Homo sapiens TOR4A (Torsin-4A) [Q9NXH8] (entries 1 to 197 of 395)

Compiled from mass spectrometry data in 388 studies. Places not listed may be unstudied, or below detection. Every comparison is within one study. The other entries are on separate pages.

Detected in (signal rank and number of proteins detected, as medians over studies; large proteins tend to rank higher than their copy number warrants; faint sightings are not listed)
DKFZ-BT40 cells  no. 600 of 5600 (1 study)
blood platelets  no. 440 of 2600 (4 studies, 390 to 1400)
platelets  no. 500 of 3100 (7 studies, 450 to 1500)
colon goblet cells  no. 780 of 6800 (1 study)
colon organoids  no. 930 of 7500 (1 study)
intermediate monocytes  no. 880 of 4100 (1 study)
AML blasts  no. 1200 of 5800 (2 studies, 990 to 1400)
DKFZ-BT66 cells  no. 1300 of 5700 (1 study)
transplanted colon organoids  no. 1200 of 4700 (1 study)
monocytes (Homo sapiens with Zika virus)  no. 930 of 2800 (1 study)
jejunal enteroids  no. 1400 of 6700 (1 study)
leukemic stem/progenitor cells  no. 1600 of 7800 (1 study)
OE33 cells  no. 1300 of 4600 (2 studies, 890 to 1600)
EA.hy926 cells  no. 1700 of 7900 (2 studies, 1200 to 2300)
peripheral blood mononuclear cells  no. 1500 of 5900 (5 studies, 1300 to 2500)
CHP-212 cells  no. 850 of 1900 (1 study)
NUGC-4 cells  no. 950 of 2300 (1 study)
HFF-1 cells (Homo sapiens with Monkeypox virus)  no. 1100 of 3000 (1 study)
hepatic stellate cells  no. 1600 of 6400 (1 study)
occipital artery  no. 1400 of 4200 (1 study)
1BR3-hTERT cells  no. 1800 of 7400 (1 study)
proximal tubular epithelial cells  no. 1800 of 6400 (1 study)
HFFF2 cells  no. 1800 of 6700 (1 study)
pancreas  no. 1800 of 6200 (1 study)
blood  no. 1300 of 3400 (1 study)
MKN45 cells  no. 1100 of 2400 (1 study)
IMR-90 cells  no. 2000 of 7500 (1 study)
iPSC-derived astrocytes  no. 1900 of 6900 (2 studies, 1600 to 2300)
UM-UC-3 cells  no. 1700 of 5200 (1 study)
pleura  no. 1700 of 5500 (1 study)
HFF-1 cells (Homo sapiens with Human betaherpesvirus 5)  no. 1700 of 5100 (1 study)
mobilized peripheral blood CD34+ cells  no. 2200 of 8300 (1 study)
Hep3B2.1-7 cells  no. 2000 of 6600 (1 study)
acute myeloid leukemia cells  no. 1700 of 4300 (1 study)
H460 cells  no. 2100 of 6500 (1 study)
Caco-2 cells  no. 2200 of 7100 (2 studies, 510 to 3800)
peripheral blood AML blasts  no. 1900 of 5500 (1 study)
monocyte-derived macrophages  no. 2000 of 5700 (7 studies, 750 to 3400)
BJ-5ta cells  no. 2100 of 6400 (1 study)
liver sinusoidal endothelial cells  no. 2200 of 6800 (1 study)
blood neutrophils  no. 1700 of 4000 (7 studies, 1200 to 2000)
ML-2 cells  no. 2100 of 5800 (1 study)
peripheral blood leukemia cells  no. 2100 of 5600 (3 studies, 1800 to 2200)
lung adenocarcinoma cells  no. 2300 of 7100 (2 studies, 2300 to 2400)
cholangiocytes  no. 2400 of 7500 (1 study)
A549 cells (Homo sapiens with Simian adenovirus Y25 with Severe acute respiratory syndrome coronavirus 2)  no. 2300 of 6400 (1 study)
monocytes  no. 1500 of 2900 (4 studies, 870 to 2300)
RKO cells  no. 2300 of 6500 (6 studies, 1900 to 3100)
PSN1 cells  no. 2700 of 8900 (1 study)
Calu-3 cells  no. 2500 of 7400 (2 studies, 1400 to 3600)
colorectal adenoma  no. 2100 of 5200 (2 studies, 1200 to 3000)
dermal microvascular endothelial cells  no. 2400 of 6700 (2 studies, 300 to 4500)
tonsil  no. 2100 of 5000 (1 study)
AML cells  no. 2200 of 5400 (2 studies, 1400 to 2900)
HT-1080 cells  no. 2700 of 8200 (3 studies, 2400 to 4100)
dermal fibroblasts  no. 2400 of 6100 (2 studies, 2000 to 2700)
TEX cells  no. 2500 of 6800 (1 study)
kidney tubular epithelial cells  no. 2900 of 9200 (1 study)
LX-2 cells  no. 2600 of 7300 (2 studies, 2500 to 2800)
jejunal mucosa  no. 2500 of 6400 (1 study)
hTERT RPE-1 cells  no. 2600 of 7100 (3 studies, 1300 to 3500)
A-498 cells  no. 2700 of 7400 (1 study)
bronchoalveolar lavage fluid  no. 2100 of 4600 (1 study)
valve interstitial cells  no. 2800 of 7600 (1 study)
HFF-1 cells  no. 2200 of 4700 (4 studies, 1100 to 3500)
macrophages  no. 1900 of 3600 (2 studies, 1400 to 2400)
THP-1 cells  no. 2200 of 4800 (11 studies, middle half 1900 to 3200)
SW1463 cells  no. 3000 of 8600 (1 study)
T cells  no. 2100 of 4300 (2 studies, 1900 to 2300)
colorectal cancer organoids  no. 2600 of 6400 (1 study)
skin fibroblasts  no. 2500 of 5700 (3 studies, 1800 to 5300)
SEM cells  no. 3000 of 8100 (1 study)
microglia  no. 2800 of 7200 (1 study)
sputum  no. 1700 of 2600 (1 study)
bronchial epithelial cells (Homo sapiens with Severe acute respiratory syndrome-related coronavirus)  no. 2500 of 5400 (1 study)
H1299 cells  no. 2900 of 7500 (2 studies)
bronchial epithelial cells (Homo sapiens with Severe acute respiratory syndrome coronavirus 2)  no. 2400 of 5400 (1 study)
H441 cells  no. 2900 of 7700 (2 studies, 2800 to 3100)
HFE145 cells  no. 1600 of 2400 (1 study)
kidney endothelial cells  no. 3100 of 8500 (1 study)
Calu-3 cells (Homo sapiens with Severe acute respiratory syndrome coronavirus 2)  no. 2900 of 7400 (4 studies, 1800 to 3700)
Kasumi-1 cells  no. 2500 of 5200 (2 studies, 2400 to 2500)
HBLAK cells  no. 1700 of 2400 (1 study)
fibroblasts  no. 2900 of 7200 (2 studies, 2700 to 3100)
bone marrow plasma cells  no. 2600 of 5900 (1 study)
bronchial epithelial cells  no. 2500 of 5500 (1 study)
A549-hACE2 cells  no. 2800 of 6700 (1 study)
lung  no. 3300 of 8800 (3 studies, 3100 to 5500)
cultured cancer cells  no. 3200 of 8300 (1 study)
HT-29 cells  no. 3000 of 7500 (5 studies, 2200 to 4100)
RMG-1 cells  no. 1800 of 2500 (1 study)
AsPC-1 cells  no. 2900 of 6700 (1 study)
intestine  no. 1800 of 2600 (1 study)
neutrophils  no. 2000 of 3200 (3 studies, 1700 to 2100)
dermal lymphatic endothelial cells  no. 2400 of 4600 (1 study)
K562 cells  no. 3000 of 7100 (13 studies, middle half 2700 to 4300)
HPAF-II cells  no. 2500 of 4900 (1 study)
A549-hACE2 cells (Homo sapiens with Severe acute respiratory syndrome coronavirus 2)  no. 2900 of 6700 (1 study)
MRC-5 cells  no. 2800 of 5900 (1 study)
low-density neutrophils  no. 2000 of 3100 (1 study)
MIA PaCa-2 cells  no. 2800 of 6100 (6 studies, 2200 to 4300)
MRC-5 cells (Homo sapiens with Simian adenovirus Y25 with Severe acute respiratory syndrome coronavirus 2)  no. 2800 of 5900 (1 study)
aortic endothelial cells  no. 3400 of 8600 (1 study)
iPSC-derived endothelial cells  no. 3000 of 6700 (1 study)
brain endothelial cells  no. 3400 of 8500 (1 study)
olfactory neuroepithelial cells  no. 2000 of 2900 (1 study)
lung endothelial cells  no. 3400 of 8500 (1 study)
LM2 cells  no. 3200 of 7400 (1 study)
HaCaT cells  no. 3500 of 9000 (2 studies, 2700 to 4200)
liver endothelial cells  no. 3400 of 8400 (1 study)
keratinocytes  no. 2400 of 4300 (1 study)
blood outgrowth endothelial cells  no. 3400 of 8300 (1 study)
iPSC-derived microglia  no. 3000 of 6700 (2 studies, 2700 to 3300)
placenta barrier model  no. 3100 of 7000 (1 study)
bile duct  no. 2500 of 4600 (1 study)
brain microvascular endothelial cells  no. 2700 of 5300 (3 studies, 2600 to 3100)
pancreatic cancer cells  no. 3200 of 7000 (2 studies, 3000 to 3300)
pelvis bone marrow  no. 2800 of 5500 (1 study)
mesenchymal stem cells  no. 3200 of 7200 (2 studies, 2200 to 4200)
Huh7 cells (Homo sapiens with Severe acute respiratory syndrome coronavirus 2)  no. 3300 of 7600 (1 study)
mesangial cells  no. 3100 of 6800 (1 study)
N/TERT-1 keratinocytes  no. 3100 of 6900 (1 study)
HMy2.C1R cells  no. 3300 of 7700 (1 study)
U937 cells  no. 3200 of 6800 (2 studies, 2700 to 3600)
Capan-2 cells  no. 2700 of 4900 (1 study)
foreskin fibroblasts  no. 3300 of 7200 (1 study)
MDA-MB-231 cells  no. 3100 of 6500 (12 studies, middle half 2500 to 3800)
SNU-423 cells  no. 3100 of 6600 (1 study)
Huh7 cells (Homo sapiens with MERS coronavirus)  no. 3200 of 6900 (1 study)
vertebra bone marrow  no. 2900 of 5400 (1 study)
UT-7 cells  no. 3000 of 5900 (1 study)
OE19 cells  no. 2200 of 3200 (1 study)
A549 cells  no. 3300 of 7100 (20 studies, middle half 2900 to 3900)
liver  no. 2900 of 5300 (4 studies, 2100 to 3700)
Huh7 cells  no. 3400 of 7500 (8 studies, middle half 3200 to 3600)
CD34+ hematopoietic stem/progenitor cells  no. 3300 of 7000 (1 study)
pericytes  no. 3200 of 6500 (1 study)
cardiac endothelial cells  no. 3700 of 8400 (1 study)
pelvis  no. 3000 of 5400 (1 study)
enteroids  no. 3200 of 6300 (1 study)
skull  no. 2600 of 4200 (2 studies, 1800 to 3400)
SNU-C5 cells (Homo sapiens with Escherichia coli)  no. 3900 of 9100 (1 study)
liver metastasis  no. 3400 of 7000 (1 study)
exocrine pancreas parenchyma  no. 3100 of 5900 (1 study)
SET-2 cells  no. 3100 of 5900 (1 study)
T24 cells  no. 3600 of 7700 (2 studies, 2100 to 5100)
SU.86.86 cells  no. 3600 of 7900 (1 study)
astrocytes (Homo sapiens with Human immunodeficiency virus 1 with Severe acute respiratory syndrome coronavirus 2)  no. 3100 of 5600 (1 study)
fibroblasts (Homo sapiens with Human betaherpesvirus 5)  no. 3400 of 6900 (1 study)
coronary artery endothelial cells  no. 2900 of 4800 (2 studies, 2500 to 3200)
KM12 cells  no. 3400 of 6700 (1 study)
metastatic pancreatic ductal adenocarcinoma tumor  no. 3500 of 7000 (1 study)
HFFF2 cells (Homo sapiens with Human betaherpesvirus 5)  no. 3400 of 6800 (1 study)
CD34+ bone marrow cells  no. 2700 of 4100 (1 study)
pericytes (Homo sapiens with Human immunodeficiency virus 1 with Severe acute respiratory syndrome coronavirus 2)  no. 3400 of 6500 (1 study)
OCI-AML5 cells  no. 3200 of 5900 (1 study)
OKF6/TERT1 cells  no. 2700 of 4100 (1 study)
articular chondrocytes  no. 3600 of 7200 (1 study)
iPSC-derived cardioids  no. 2800 of 4600 (1 study)
ARPE-19 cells  no. 3800 of 8300 (1 study)
DU145 cells  no. 3300 of 6200 (2 studies, 2800 to 3800)
Merkel cell carcinoma xenograft tumor (Homo sapiens with Mus musculus)  no. 4400 of 11000 (1 study)
OCI-AML3 cells  no. 3300 of 6000 (1 study)
HUVEC  no. 3700 of 7500 (4 studies, 2300 to 4100)
U1 cells (Homo sapiens with Human immunodeficiency virus 1)  no. 3400 of 6400 (1 study)
colon  no. 3200 of 5600 (2 studies, 1800 to 4600)
pericytes (Homo sapiens with Severe acute respiratory syndrome coronavirus 2)  no. 3400 of 6500 (1 study)
SNU-C5 cells  no. 3800 of 8000 (1 study)
HK-2 cells (Homo sapiens with Severe acute respiratory syndrome coronavirus 2)  no. 2800 of 4300 (1 study)
renal proximal tubular epithelial cells  no. 3700 of 7500 (1 study)
ME-1 cells  no. 3300 of 5800 (1 study)
HPNE cells  no. 3000 of 4900 (1 study)
A549 cells (Homo sapiens with Human adenovirus C serotype 5)  no. 3200 of 5600 (1 study)
astrocytes (Homo sapiens with Severe acute respiratory syndrome coronavirus 2)  no. 3200 of 5600 (1 study)
chronic lymphocytic leukemia cells  no. 2700 of 4000 (2 studies, 2600 to 2900)
THP-1 macrophages (Homo sapiens with Vaccinia virus)  no. 3700 of 7200 (1 study)
vertebra  no. 3300 of 5700 (1 study)
intestinal epithelial cell monolayers  no. 3200 of 5500 (1 study)
cancer-associated fibroblasts  no. 3600 of 6700 (2 studies, 2900 to 4200)
renal proximal tubular epithelial cells (Homo sapiens with BK polyomavirus)  no. 3800 of 7500 (1 study)
Caco-2 cells (Homo sapiens with Severe acute respiratory syndrome coronavirus 2)  no. 3700 of 7400 (1 study)
Panc 10.05 cells  no. 3200 of 5500 (1 study)
skull bone marrow  no. 2900 of 4300 (1 study)
OVCAR-8 cells  no. 3600 of 6600 (1 study)
germinal vesicle oocytes  no. 3400 of 6000 (1 study)
KBM-7 cells  no. 3800 of 7500 (1 study)
blastocyst  no. 3400 of 5800 (1 study)
thoracic aorta  no. 3600 of 6800 (1 study)
JeKo-1 cells  no. 3300 of 5500 (1 study)
gastric cancer cell lines  no. 3800 of 7500 (1 study)
2-cell embryo  no. 3500 of 6100 (1 study)
TIG-3 cells  no. 3600 of 6700 (1 study)
MFM223 and MDA-MB-231 cells  no. 3700 of 6900 (1 study)
HPAC cells  no. 3500 of 6100 (1 study)
A549-ACE2 cells  no. 2900 of 4300 (1 study)
astrocytes  no. 3400 of 5600 (1 study)
colorectal tumor  no. 4000 of 8000 (2 studies, 3200 to 4800)